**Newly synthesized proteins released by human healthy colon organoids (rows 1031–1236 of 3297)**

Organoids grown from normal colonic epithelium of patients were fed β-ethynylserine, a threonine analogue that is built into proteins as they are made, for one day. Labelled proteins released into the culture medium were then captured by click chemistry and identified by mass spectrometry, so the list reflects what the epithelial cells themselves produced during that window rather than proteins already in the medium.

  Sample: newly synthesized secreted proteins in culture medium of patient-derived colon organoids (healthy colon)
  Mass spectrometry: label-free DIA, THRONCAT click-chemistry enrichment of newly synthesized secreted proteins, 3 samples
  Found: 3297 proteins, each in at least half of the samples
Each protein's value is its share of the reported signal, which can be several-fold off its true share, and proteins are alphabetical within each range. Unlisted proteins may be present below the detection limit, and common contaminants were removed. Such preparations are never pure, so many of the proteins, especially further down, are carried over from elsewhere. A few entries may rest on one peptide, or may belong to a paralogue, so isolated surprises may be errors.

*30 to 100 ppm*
symbol	accession	name
ACTA1.5	ACTA1.5	
ACTR2	P61160	Actin-related protein 2
ACYP1	P07311	Acylphosphatase-1
ADAMTS1	Q9UHI8	A disintegrin and metalloproteinase with thrombospondin motifs 1
ADIRF	Q15847	Adipogenesis regulatory factor
ADPRS	Q9NX46	ADP-ribosylhydrolase ARH3
AHNAK.1	AHNAK.1	
AK1	P00568	Adenylate kinase isoenzyme 1
AKR1B1.1	AKR1B1.1	
ALCAM	Q13740	CD166 antigen
ALOXE3	Q9BYJ1	Hydroperoxide isomerase ALOXE3
ANP32A	P39687	Acidic leucine-rich nuclear phosphoprotein 32 family member A
ANXA11	P50995	Annexin A11
ANXA8.1	ANXA8.1	
ARCN1	P48444	Coatomer subunit delta
ARPC2	O15144	Actin-related protein 2/3 complex subunit 2
ASS1	P00966	Argininosuccinate synthase
ATP2A1.2	ATP2A1.2	
BTD	P43251	Biotinidase
CA12	O43570	Carbonic anhydrase 12
CASP3	P42574	Caspase-3
CCT5	P48643	T-complex protein 1 subunit epsilon
CD109	Q6YHK3	CD109 antigen
CD2AP	Q9Y5K6	CD2-associated protein
CDC42	P60953	Cell division control protein 42 homolog
CHMP4B	Q9H444	Charged multivesicular body protein 4b
CLTC	Q00610	Clathrin heavy chain 1
CNN2.1	CNN2.1	
CNP	P09543	2',3'-cyclic-nucleotide 3'-phosphodiesterase
COL4A2	P08572	Collagen alpha-2(IV) chain
COPA	P53621	Coatomer subunit alpha
CORO1B	Q9BR76	Coronin-1B
COTL1	Q14019	Coactosin-like protein
CP	P00450	Ceruloplasmin
CPOX	P36551	Oxygen-dependent coproporphyrinogen-III oxidase, mitochondrial
CRKL	P46109	Crk-like protein
CRYAB	P02511	Alpha-crystallin B chain
CSE1L	P55060	Exportin-2
CTBS	Q01459	Di-N-acetylchitobiase
CXCL10	P02778	C-X-C motif chemokine 10
CZIB	Q9NWV4	CXXC motif containing zinc binding protein
DAPK1	P53355	Death-associated protein kinase 1
DCBLD2	Q96PD2	Discoidin, CUB and LCCL domain-containing protein 2
DCTPP1	Q9H773	dCTP pyrophosphatase 1
DDOST	P39656	Dolichyl-diphosphooligosaccharide--protein glycosyltransferase 48 kDa subunit
DDX17	Q92841	Probable ATP-dependent RNA helicase DDX17
DDX17.2	DDX17.2	
DDX39B	Q13838	Spliceosome RNA helicase DDX39B
DDX3X.1	DDX3X.1	
DHX9	Q08211	ATP-dependent RNA helicase A
DLD	P09622	Dihydrolipoyl dehydrogenase, mitochondrial
DNAJB1	P25685	DnaJ homolog subfamily B member 1
DNAJB11	Q9UBS4	DnaJ homolog subfamily B member 11
DNPEP	Q9ULA0	Aspartyl aminopeptidase
DPYSL2.1	DPYSL2.1	
DSTN	P60981	Destrin
DUSP3	P51452	Dual specificity protein phosphatase 3
EDN1	P05305	Endothelin-1
EFNB2	P52799	Ephrin-B2
EIF2S1	P05198	Eukaryotic translation initiation factor 2 subunit 1
EIF3G	O75821	Eukaryotic translation initiation factor 3 subunit G
EIF4A1	P60842	Eukaryotic initiation factor 4A-I
EIF4A2	Q14240	Eukaryotic initiation factor 4A-II
EIF4G1	Q04637	Eukaryotic translation initiation factor 4 gamma 1
EIF4H	Q15056	Eukaryotic translation initiation factor 4H
EPHB1.1	EPHB1.1	
EPHB6	O15197	Ephrin type-B receptor 6
ERLIN2	O94905	Erlin-2
ERMP1	Q7Z2K6	Endoplasmic reticulum metallopeptidase 1
ERP29	P30040	Endoplasmic reticulum resident protein 29
ERP44	Q9BS26	Endoplasmic reticulum resident protein 44
ETF1	P62495	Eukaryotic peptide chain release factor subunit 1
EVPL	Q92817	Envoplakin
FBLN1	P23142	Fibulin-1
FBN1.1	FBN1.1	
FBP1.1	FBP1.1	
FGFR4	P22455	Fibroblast growth factor receptor 4
FZD6	O60353	Frizzled-6
G3BP2	Q9UN86	Ras GTPase-activating protein-binding protein 2
G6PD	P11413	Glucose-6-phosphate 1-dehydrogenase
GAL	P22466	Galanin peptides
GCNT1	Q02742	Beta-1,3-galactosyl-O-glycosyl-glycoprotein beta-1,6-N-acetylglucosaminyltransferase
GDA	Q9Y2T3	Guanine deaminase
GNPTG	Q9UJJ9	N-acetylglucosamine-1-phosphotransferase subunit gamma
GNS	P15586	N-acetylglucosamine-6-sulfatase
GRWD1	Q9BQ67	Glutamate-rich WD repeat-containing protein 1
H2BC14	Q99879	Histone H2B type 1-M
HMGA1	P17096	High mobility group protein HMG-I/HMG-Y
HMGCS1	Q01581	Hydroxymethylglutaryl-CoA synthase, cytoplasmic
HNRNPAB.1	HNRNPAB.1	
HNRNPC	P07910	Heterogeneous nuclear ribonucleoproteins C1/C2
HS6ST1	O60243	Heparan-sulfate 6-O-sulfotransferase 1
HSPA4.2	HSPA4.2	
HSPA9	P38646	Stress-70 protein, mitochondrial
HSPH1	Q92598	Heat shock protein 105 kDa
ICAM2	P13598	Intercellular adhesion molecule 2
IDH1.1	IDH1.1	
IDI1	Q13907	Isopentenyl-diphosphate Delta-isomerase 1
IGF2R	P11717	Cation-independent mannose-6-phosphate receptor
IGFBP6	P24592	Insulin-like growth factor-binding protein 6
IGFBPL1	Q8WX77	Insulin-like growth factor-binding protein-like 1
IGFL1	Q6UW32	Insulin growth factor-like family member 1
IGSF3	O75054	Immunoglobulin superfamily member 3
IL37	Q9NZH6	Interleukin-37
IL6ST	P40189	Interleukin-6 receptor subunit beta
IMPA1	P29218	Inositol monophosphatase 1
KHDRBS1	Q07666	KH domain-containing, RNA-binding, signal transduction-associated protein 1
KIAA0319L	Q8IZA0	Dyslexia-associated protein KIAA0319-like protein
LAMB2	P55268	Laminin subunit beta-2
LAP3	P28838	Cytosol aminopeptidase
LCP1	P13796	Plastin-2
LGALSL	Q3ZCW2	Galectin-related protein
LIPG	Q9Y5X9	Endothelial lipase
LSM7	Q9UK45	U6 snRNA-associated Sm-like protein LSm7
MACF1	MACF1	
MAN2A1	Q16706	Alpha-mannosidase 2
MAPRE1	Q15691	Microtubule-associated protein RP/EB family member 1
MAT2B	Q9NZL9	Methionine adenosyltransferase 2 subunit beta
MESD	Q14696	LRP chaperone MESD
MGAT5	Q09328	Alpha-1,6-mannosylglycoprotein 6-beta-N-acetylglucosaminyltransferase A
MYH10	P35580	Myosin-10
MYL1.1	MYL1.1	
MYLK	Q15746	Myosin light chain kinase, smooth muscle
NAMPT	P43490	Nicotinamide phosphoribosyltransferase
NARS1	O43776	Asparagine--tRNA ligase, cytoplasmic
NECTIN1	Q15223	Nectin-1
NIBAN2	Q96TA1	Protein Niban 2
NSFL1C	Q9UNZ2	NSFL1 cofactor p47
NUP62	P37198	Nuclear pore glycoprotein p62
PAIP1	Q9H074	Polyadenylate-binding protein-interacting protein 1
PAK1.2	PAK1.2	
PCDHGC3	Q9UN70	Protocadherin gamma-C3
PDGFA	P04085	Platelet-derived growth factor subunit A
PFDN2	Q9UHV9	Prefoldin subunit 2
PFDN4	Q9NQP4	Prefoldin subunit 4
PFDN5	Q99471	Prefoldin subunit 5
PGM1	P36871	Phosphoglucomutase-1
PGM2	Q96G03	Phosphopentomutase
PKP3	Q9Y446	Plakophilin-3
PLBD1	Q6P4A8	Phospholipase B-like 1
PM20D2	Q8IYS1	Xaa-Arg dipeptidase
POLD1	P28340	DNA polymerase delta catalytic subunit
PRCP	P42785	Lysosomal Pro-X carboxypeptidase
PRDX4	Q13162	Peroxiredoxin-4
PRMT1	Q99873	Protein arginine N-methyltransferase 1
PRMT5	O14744	Protein arginine N-methyltransferase 5
PROS1	P07225	Vitamin K-dependent protein S
PRRC2C	Q9Y520	Protein PRRC2C
PRSS2.1	PRSS2.1	
PSMB9	P28065	Proteasome subunit beta type-9
PSMD4	P55036	26S proteasome non-ATPase regulatory subunit 4
PSME3	P61289	Proteasome activator complex subunit 3
PSPH	P78330	Phosphoserine phosphatase
PTGES3	Q15185	Prostaglandin E synthase 3
PTMS	P20962	Parathymosin
PTPN11	Q06124	Tyrosine-protein phosphatase non-receptor type 11
PTPRN2	Q92932	Receptor-type tyrosine-protein phosphatase N2
PYGB.2	PYGB.2	
QARS1	P47897	Glutamine--tRNA ligase
RAB18	Q9NP72	Ras-related protein Rab-18
RAC1.1	RAC1.1	
RAC1.2	RAC1.2	
RAD23A	P54725	UV excision repair protein RAD23 homolog A
REXO2	Q9Y3B8	Oligoribonuclease, mitochondrial
RPL13	P26373	Large ribosomal subunit protein eL13
RPL30	P62888	Large ribosomal subunit protein eL30
RPL35	P42766	Large ribosomal subunit protein uL29
RPL5	P46777	Large ribosomal subunit protein uL18
RPLP0	P05388	Large ribosomal subunit protein uL10
RPLP1	P05386	Large ribosomal subunit protein P1
RPS13	P62277	Small ribosomal subunit protein uS15
RPS6	P62753	Small ribosomal subunit protein eS6
SAFB	Q15424	Scaffold attachment factor B1
SCG5	P05408	Neuroendocrine protein 7B2
SCPEP1	Q9HB40	Retinoid-inducible serine carboxypeptidase
SEC31A	O94979	Protein transport protein Sec31A
SEPTIN2	Q15019	Septin-2
SERPINB1.1	SERPINB1.1	
SF3A1	Q15459	Splicing factor 3A subunit 1
SF3B3	Q15393	Splicing factor 3B subunit 3
SLC25A5	P05141	ADP/ATP translocase 2
SND1	Q7KZF4	Staphylococcal nuclease domain-containing protein 1
SNRPA	P09012	U1 small nuclear ribonucleoprotein A
SORT1	Q99523	Sortilin
SSB	P05455	Lupus La protein
STAT1	P42224	Signal transducer and activator of transcription 1-alpha/beta
STAU1	O95793	Double-stranded RNA-binding protein Staufen homolog 1
SUPT5H	O00267	Transcription elongation factor SPT5
TFG	Q92734	Protein TFG
THSD4	Q6ZMP0	Thrombospondin type-1 domain-containing protein 4
TIA1.1	TIA1.1	
TIPRL	O75663	TIP41-like protein
TNFRSF11B	O00300	Tumor necrosis factor receptor superfamily member 11B
TPM1	P09493	Tropomyosin alpha-1 chain
TPM4	P67936	Tropomyosin alpha-4 chain
TPMT	P51580	Thiopurine S-methyltransferase
TSN	Q15631	Translin
TUBA1C	Q9BQE3	Tubulin alpha-1C chain
ULBP1	Q9BZM6	UL16-binding protein 1
USO1	O60763	General vesicular transport factor p115
VPS29	Q9UBQ0	Vacuolar protein sorting-associated protein 29
WBP2	Q969T9	WW domain-binding protein 2
WFDC2	Q14508	WAP four-disulfide core domain protein 2
XPNPEP1	Q9NQW7	Xaa-Pro aminopeptidase 1
XRCC5	P13010	X-ray repair cross-complementing protein 5
ZYX	Q15942	Zyxin